## cobQ (Cobyric acid synthase) in Clostridioides difficile

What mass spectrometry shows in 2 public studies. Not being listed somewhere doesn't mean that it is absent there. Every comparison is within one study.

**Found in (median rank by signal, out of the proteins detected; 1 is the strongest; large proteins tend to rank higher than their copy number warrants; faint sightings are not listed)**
• spores | rank 420 of 1100 (1 study)
• cultured cells | rank 650 of 1900 (1 study)
• cultured cells (Clostridioides difficile with Agathobacter rectalis) | rank 750 of 1700 (1 study)